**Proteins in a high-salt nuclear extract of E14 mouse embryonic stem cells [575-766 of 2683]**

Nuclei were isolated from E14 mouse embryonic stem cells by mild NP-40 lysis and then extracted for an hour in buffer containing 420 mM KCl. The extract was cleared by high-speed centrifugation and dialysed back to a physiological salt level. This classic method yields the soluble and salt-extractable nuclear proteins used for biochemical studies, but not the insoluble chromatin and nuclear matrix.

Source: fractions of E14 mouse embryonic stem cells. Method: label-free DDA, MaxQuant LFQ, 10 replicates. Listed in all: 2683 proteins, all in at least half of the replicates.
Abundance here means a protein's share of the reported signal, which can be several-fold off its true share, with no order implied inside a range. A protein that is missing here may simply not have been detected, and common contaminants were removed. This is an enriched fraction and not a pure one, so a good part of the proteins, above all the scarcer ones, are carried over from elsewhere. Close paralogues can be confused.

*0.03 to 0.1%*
gene	accession	description	known_location
Anapc7	Q9WVM3	Anaphase-promoting complex subunit 7	cytoplasm and cytoskeleton
Anp32b	Q9EST5	Acidic leucine-rich nuclear phosphoprotein 32 family member B	nucleus
Atxn2l	Q7TQH0	Ataxin-2-like protein	membrane and cytoplasm
Btf3	Q64152	Transcription factor BTF3	cytoplasm and nucleus
Gmps	Q3THK7	GMP synthase [glutamine-hydrolyzing]	cytoplasm and cytosol
Lars1	Q8BMJ2	Leucine--tRNA ligase, cytoplasmic	cytoplasm
Naa25	Q8BWZ3	N-alpha-acetyltransferase 25, NatB auxiliary subunit	cytoplasm
Polr1b	P70700	DNA-directed RNA polymerase I subunit RPA2	nucleus and nucleolus

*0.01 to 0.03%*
symbol	protein_id	description	known_location
Abcf2	Q99LE6	ATP-binding cassette sub-family F member 2	
Actr2	P61161	Actin-related protein 2	cytoplasm and cytoskeleton
Ahcy	P50247	Adenosylhomocysteinase	cytoplasm and melanosome
Aldh18a1	Q9Z110	Delta-1-pyrroline-5-carboxylate synthase	mitochondrion
Anxa6	P14824	Annexin A6	cytoplasm and melanosome
Ap2a1	P17426	AP-2 complex subunit alpha-1	cell membrane and membrane
Aqr	Q8CFQ3	RNA helicase aquarius	nucleus and nucleoplasm
Arcn1	Q5XJY5	Coatomer subunit delta	cytoplasm and Golgi
Arglu1	Q3UL36	Arginine and glutamate-rich protein 1	nucleus and chromosome
Arhgdia	Q99PT1	Rho GDP-dissociation inhibitor 1	cytoplasm
Arpc1b	Q9WV32	Actin-related protein 2/3 complex subunit 1B	cytoplasm and cytoskeleton
Arpc4	P59999	Actin-related protein 2/3 complex subunit 4	cytoplasm and cytoskeleton
Ash2l	Q91X20	Set1/Ash2 histone methyltransferase complex subunit ASH2	nucleus
Atrx	Q61687	Transcriptional regulator ATRX	nucleus and chromosome
Atxn10	P28658	Ataxin-10	cytoplasm and perinuclear region
Basp1	Q91XV3	Brain acid soluble protein 1	cell membrane and cell projection
Bend3	Q6PAL0	BEN domain-containing protein 3	nucleus and nucleolus
Brd3	Q8K2F0	Bromodomain-containing protein 3	nucleus and chromosome
Bud31	Q6PGH1	Protein BUD31 homolog	nucleus
Capzb	P47757	F-actin-capping protein subunit beta	cytoplasm and cytoskeleton
Cdc23	Q8BGZ4	Cell division cycle protein 23 homolog	
Cdk11b	P24788	Cyclin-dependent kinase 11B	
Champ1	Q8K327	Chromosome alignment-maintaining phosphoprotein 1	nucleus and chromosome
Chd7	A2AJK6	Chromodomain-helicase-DNA-binding protein 7	nucleus
Chd8	Q09XV5	Chromodomain-helicase-DNA-binding protein 8	nucleus
Ckb	Q04447	Creatine kinase B-type	cytoplasm and cytosol
Cmas	Q99KK2	N-acylneuraminate cytidylyltransferase	nucleus
Cpsf7	Q8BTV2	Cleavage and polyadenylation specificity factor subunit 7	nucleus and cytoplasm
Csnk2b	P67871	Casein kinase II subunit beta	nucleus
Cul4b	A2A432	Cullin-4B	cytoplasm and nucleus
Denr	Q9CQJ6	Density-regulated protein	cytoplasm
Dhx8	A2A4P0	ATP-dependent RNA helicase DHX8	nucleus
Dlat	Q8BMF4	Dihydrolipoyllysine-residue acetyltransferase component of pyruvate dehydrogenase complex, mitochondrial	mitochondrion
Dld	O08749	Dihydrolipoyl dehydrogenase, mitochondrial	mitochondrion and nucleus
Dlg1	Q811D0	Disks large homolog 1	cell membrane and basolateral cell membrane
Dnaja1	P63037	DnaJ homolog subfamily A member 1	membrane and cytoplasm
Drg1	P32233	Developmentally-regulated GTP-binding protein 1	nucleus and cytoplasm
Echs1	Q8BH95	Enoyl-CoA hydratase, mitochondrial	mitochondrion
Eif1ax	Q8BMJ3	Eukaryotic translation initiation factor 1A, X-chromosomal	cytoplasm
Eif3e	P60229	Eukaryotic translation initiation factor 3 subunit E	cytoplasm and nucleus
Eif3f	Q9DCH4	Eukaryotic translation initiation factor 3 subunit F	cytoplasm
Eif3i	Q9QZD9	Eukaryotic translation initiation factor 3 subunit I	cytoplasm
Eif6	O55135	Eukaryotic translation initiation factor 6	cytoplasm and nucleus
Exosc10	P56960	Exosome complex component 10	cytoplasm and nucleus
Fkbp4	P30416	Peptidyl-prolyl cis-trans isomerase FKBP4	cytoplasm and cytosol
Flnc	Q8VHX6	Filamin-C	cytoplasm and membrane
Ftsj3	Q9DBE9	pre-rRNA 2'-O-ribose RNA methyltransferase FTSJ3	nucleus and nucleolus
Gar1	Q9CY66	H/ACA ribonucleoprotein complex subunit 1	nucleus and nucleolus
Gatad2a	Q8CHY6	Transcriptional repressor p66 alpha	nucleus and chromosome
Gatad2b	Q8VHR5	Transcriptional repressor p66-beta	nucleus and chromosome
Gemin5	Q8BX17	Gem-associated protein 5	nucleus and nucleoplasm
Glg1	Q61543	Golgi apparatus protein 1	cell membrane and Golgi
Glyr1	Q922P9	Cytokine-like nuclear factor N-PAC	nucleus and chromosome
Gtf2f1	Q3THK3	General transcription factor IIF subunit 1	nucleus
Gtf3c1	Q8K284	General transcription factor 3C polypeptide 1	nucleus
H1-4	P43274	Histone H1.4	nucleus and chromosome
Hip1	Q8VD75	Huntingtin-interacting protein 1	cytoplasm and nucleus
Hmgn1	P18608	Non-histone chromosomal protein HMG-14	nucleus and cytoplasm
Hmgn2	P09602	Non-histone chromosomal protein HMG-17	nucleus and cytoplasm
Hpf1	Q8CFE2	Histone PARylation factor 1	chromosome and nucleus
Iars1	Q8BU30	Isoleucine--tRNA ligase, cytoplasmic	cytoplasm and cytosol
Idh3a	Q9D6R2	Isocitrate dehydrogenase [NAD] subunit alpha, mitochondrial	mitochondrion
Ipo7	Q9EPL8	Importin-7	cytoplasm and nucleus
Jmjd1c	Q69ZK6	Probable JmjC domain-containing histone demethylation protein 2C	nucleus
Kif11	Q6P9P6	Kinesin-like protein KIF11	cytoplasm and cytoskeleton
Ktn1	Q61595	Kinectin	endoplasmic reticulum
Larp1	Q6ZQ58	La-related protein 1	cytoplasm and cytoplasmic granule
Las1l	A2BE28	Ribosomal biogenesis protein LAS1L	nucleus and nucleolus
Lasp1	Q61792	LIM and SH3 domain protein 1	cytoplasm and cell cortex
Lin28a	Q8K3Y3	Protein lin-28 homolog A	cytoplasm and rough endoplasmic reticulum
Lyar	Q08288	Cell growth-regulating nucleolar protein	nucleus and nucleolus
Mad1l1	Q9WTX8	Mitotic spindle assembly checkpoint protein MAD1	nucleus and chromosome
Mapk1	P63085	Mitogen-activated protein kinase 1	cytoplasm and cytoskeleton
Mars1	Q68FL6	Methionine--tRNA ligase, cytoplasmic	cytoplasm and cytosol
Mbd3	Q9Z2D8	Methyl-CpG-binding domain protein 3	nucleus and chromosome
Metap1	Q8BP48	Methionine aminopeptidase 1	cytoplasm
Mettl16	Q9CQG2	RNA N(6)-adenosine-methyltransferase METTL16	nucleus and cytoplasm
Mif	P34884	Macrophage migration inhibitory factor	secreted and cytoplasm
Mre11	Q61216	Double-strand break repair protein MRE11	nucleus and chromosome
Mrpl12	Q9DB15	Large ribosomal subunit protein bL12m	mitochondrion
Mtf2	Q02395	Metal-response element-binding transcription factor 2	nucleus
Myh10	Q61879	Myosin-10	cell projection and lamellipodium
Naa15	Q80UM3	N-alpha-acetyltransferase 15, NatA auxiliary subunit	cytoplasm and nucleus
Nasp	Q99MD9	Nuclear autoantigenic sperm protein	cytoplasm and nucleus
Ncbp1	Q3UYV9	Nuclear cap-binding protein subunit 1	nucleus and cytoplasm
Nhp2	Q9CRB2	H/ACA ribonucleoprotein complex subunit 2	nucleus and nucleolus
Nipsnap1	O55125	Protein NipSnap homolog 1	mitochondrion
Nle1	Q8VEJ4	Notchless protein homolog 1	nucleus and nucleolus
Nup188	Q6ZQH8	Nucleoporin NUP188	nucleus and nuclear pore complex
Nvl	Q9DBY8	Nuclear valosin-containing protein-like	nucleus and nucleolus
Orc2	Q60862	Origin recognition complex subunit 2	nucleus
Orc4	O88708	Origin recognition complex subunit 4	nucleus
Pacsin2	Q9WVE8	Protein kinase C and casein kinase substrate in neurons protein 2	cytoplasm and cytoskeleton
Pbrm1	Q8BSQ9	Protein polybromo-1	nucleus
Pdcd11	Q6NS46	Protein RRP5 homolog	nucleus and nucleolus
Pdlim7	Q3TJD7	PDZ and LIM domain protein 7	cytoplasm and cytoskeleton
Pfkl	P12382	ATP-dependent 6-phosphofructokinase, liver type	cytoplasm
Picalm	Q7M6Y3	Phosphatidylinositol-binding clathrin assembly protein	cell membrane and membrane
Pin1	Q9QUR7	Peptidyl-prolyl cis-trans isomerase NIMA-interacting 1	nucleus and cytoplasm
Pitrm1	Q8K411	Presequence protease, mitochondrial	mitochondrion
Plec	Q9QXS1	Plectin	cytoplasm and cytoskeleton
Poldip3	Q8BG81	Polymerase delta-interacting protein 3	nucleus and cytoplasm
Polr1c	P52432	DNA-directed RNA polymerases I and III subunit RPAC1	nucleus and cytoplasm
Polr1e	Q8K202	DNA-directed RNA polymerase I subunit RPA49	nucleus and nucleolus
Polr2e	Q80UW8	DNA-directed RNA polymerases I, II, and III subunit RPABC1	nucleus and nucleolus
Polr2h	Q923G2	DNA-directed RNA polymerases I, II, and III subunit RPABC3	nucleus and nucleolus
Ppp1cc	P63087	Serine/threonine-protein phosphatase PP1-gamma catalytic subunit	cytoplasm and nucleus
Ppp1r10	Q80W00	Serine/threonine-protein phosphatase 1 regulatory subunit 10	nucleus and chromosome
Ppp1r8	Q8R3G1	Nuclear inhibitor of protein phosphatase 1	nucleus
Prp4k	Q61136	Serine/threonine-protein kinase PRP4 homolog	nucleus and chromosome
Prpf31	Q8CCF0	U4/U6 small nuclear ribonucleoprotein Prp31	nucleus and cajal body
Prrc2c	Q3TLH4	Protein PRRC2C	cytoplasm and stress granule
Psma7	Q9Z2U0	Proteasome subunit alpha type-7	cytoplasm and nucleus
Ptges3	Q9R0Q7	Prostaglandin E synthase 3	cytoplasm
Qars1	Q8BML9	Glutamine--tRNA ligase	cytoplasm and cytosol
Rab1a	P62821	Ras-related protein Rab-1A	Golgi and endoplasmic reticulum
Rae1	Q8C570	mRNA export factor	cytoplasm and nucleus
Rbm26	Q6NZN0	RNA-binding protein 26	
Rbm27	Q5SFM8	RNA-binding protein 27	cytoplasm and nucleus
Rbm8a	Q9CWZ3	RNA-binding protein 8A	nucleus and cytoplasm
Rcor2	Q8C796	REST corepressor 2	nucleus
Rfc2	Q9WUK4	Replication factor C subunit 2	nucleus
Rfc4	Q99J62	Replication factor C subunit 4	nucleus
Rfc5	Q9D0F6	Replication factor C subunit 5	nucleus
Riox2	Q8CD15	Ribosomal oxygenase 2	nucleus and nucleolus
Rnps1	Q99M28	RNA-binding protein with serine-rich domain 1	nucleus and cytoplasm
Rpl11	Q9CXW4	Large ribosomal subunit protein uL5	nucleus and nucleolus
Rpl13	P47963	Large ribosomal subunit protein eL13	cytoplasm
Rpl18	P35980	Large ribosomal subunit protein eL18	cytoplasm and cytosol
Rpl19	P84099	Large ribosomal subunit protein eL19	cytoplasm
Rpl27a	P14115	Large ribosomal subunit protein uL15	cytoplasm
Rpl38	Q9JJI8	Large ribosomal subunit protein eL38	cytoplasm
Rpl7	P14148	Large ribosomal subunit protein uL30	cytoplasm
Rpn1	Q91YQ5	Dolichyl-diphosphooligosaccharide--protein glycosyltransferase subunit 1	endoplasmic reticulum
Rps15a	P62245	Small ribosomal subunit protein uS8	cytoplasm and nucleus
Rps17	P63276	Small ribosomal subunit protein eS17	cytoplasm and nucleus
Rps5	P97461	Small ribosomal subunit protein uS7	cytoplasm and nucleus
Rrm1	P07742	Ribonucleoside-diphosphate reductase large subunit	cytoplasm
Rrp1b	Q91YK2	Ribosomal RNA processing protein 1 homolog B	nucleus and nucleolus
RTRAF	Q9CQE8	RNA transcription, translation and transport factor protein	nucleus and cytoplasm
Sall1	Q9ER74	Sal-like protein 1	nucleus
Sbds	P70122	Ribosome maturation protein SBDS	cytoplasm and nucleus
Scrib	Q80U72	Protein scribble homolog	cell membrane and cell junction
Serpinh1	P19324	Serpin H1	endoplasmic reticulum
Sf3b4	Q8QZY9	Splicing factor 3B subunit 4	nucleus
Sf3b6	P59708	Splicing factor 3B subunit 6	nucleus
Slc3a2	P10852	Amino acid transporter heavy chain SLC3A2	apical cell membrane and cell membrane
Sltm	Q8CH25	SAFB-like transcription modulator	nucleus
Snrpb2	Q9CQI7	U2 small nuclear ribonucleoprotein B''	nucleus
Sod1	P08228	Superoxide dismutase [Cu-Zn]	cytoplasm and nucleus
Sox2	P48432	Transcription factor SOX-2	nucleus and cytoplasm
Srp68	Q8BMA6	Signal recognition particle subunit SRP68	cytoplasm and nucleus
Srsf5	O35326	Serine/arginine-rich splicing factor 5	nucleus
Srsf9	Q9D0B0	Serine/arginine-rich splicing factor 9	nucleus
Sumo1	P63166	Small ubiquitin-related modifier 1	nucleus and cytoplasm
Tet1	Q3URK3	Methylcytosine dioxygenase TET1	nucleus and chromosome
Tex10	Q3URQ0	Testis-expressed protein 10	nucleus and nucleolus
Thoc5	Q8BKT7	THO complex subunit 5 homolog	nucleus and cytoplasm
Thoc6	Q5U4D9	THO complex subunit 6 homolog	nucleus
Tial1	P70318	Nucleolysin TIAR	nucleus and cytoplasm
Timm13	P62075	Mitochondrial import inner membrane translocase subunit Tim13	mitochondrion
Tnpo1	Q8BFY9	Transportin-1	cytoplasm and nucleus
Tpi1	P17751	Triosephosphate isomerase	cytoplasm
Tpp2	Q64514	Tripeptidyl-peptidase 2	cytoplasm and nucleus
Tra2a	Q6PFR5	Transformer-2 protein homolog alpha	nucleus
Trap1	Q9CQN1	Heat shock protein 75 kDa, mitochondrial	mitochondrion
Trim25	Q61510	E3 ubiquitin/ISG15 ligase TRIM25	cytoplasm and stress granule
Trrap	Q80YV3	Transformation/transcription domain-associated protein	nucleus
Ttf2	Q5NC05	Transcription termination factor 2	cytoplasm and nucleus
Ube2d3/Ube2d2	P61079	Ubiquitin-conjugating enzyme E2 D3	cell membrane and endosome membrane
Uhrf1	Q8VDF2	E3 ubiquitin-protein ligase UHRF1	nucleus
Urb1	Q571H0	Nucleolar pre-ribosomal-associated protein 1	nucleus and nucleolus
Vapa	Q9WV55	Vesicle-associated membrane protein-associated protein A	endoplasmic reticulum and cell membrane
Vasp	P70460	Vasodilator-stimulated phosphoprotein	cytoplasm and cytoskeleton
Vdac1	Q60932	Non-selective voltage-gated ion channel VDAC1	mitochondrion and cell membrane
Virma	A2AIV2	Protein virilizer homolog	nucleus and nucleoplasm
Wbp11	Q923D5	WW domain-binding protein 11	nucleus and cytoplasm
Wdr18	Q4VBE8	WD repeat-containing protein 18	nucleus and nucleolus
Wdr33	Q8K4P0	pre-mRNA 3' end processing protein WDR33	nucleus
Wdr82	Q8BFQ4	WD repeat-containing protein 82	nucleus and chromosome
Xrcc1	Q60596	DNA repair protein XRCC1	nucleus and chromosome
Xrcc5	P27641	X-ray repair cross-complementing protein 5	nucleus and nucleolus
Ylpm1	Q9R0I7	YLP motif-containing protein 1	nucleus
Ywhah	P68510	14-3-3 protein eta	cytoplasm